# Regulatory subunit of protein kinase a-like protein (TCDM_02777) in Trypanosoma cruzi

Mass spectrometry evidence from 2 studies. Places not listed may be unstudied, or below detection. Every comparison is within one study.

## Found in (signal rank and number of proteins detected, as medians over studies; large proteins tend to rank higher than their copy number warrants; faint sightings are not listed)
cultured cells (Trypanosoma cruzi with Rattus norvegicus) | no. 190 of 3100 (1 study)
cultured cells | no. 290 of 3400 (2 studies, 260 to 310)

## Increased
Trypanosoma cruzi Sylvio X10 amastigotes purified from infected H9-C2 cardiomyocyte cultures vs Trypanosoma cruzi Sylvio X10 epimastigotes from axenic culture | amastigotes vs epimastigotes | 1.5-fold (n=4)

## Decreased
Trypanosoma cruzi Sylvio X10 metacyclic trypomastigotes purified from culture vs Trypanosoma cruzi Sylvio X10 epimastigotes from axenic culture | metacyclic trypomastigotes vs epimastigotes | 1.5-fold (n=4)
Trypanosoma cruzi Sylvio X10 cell culture-derived trypomastigotes from infected H9-C2 cardiomyocyte cultures vs Trypanosoma cruzi Sylvio X10 epimastigotes from axenic culture | cell-derived trypomastigotes vs epimastigotes | 3.2-fold (n=4)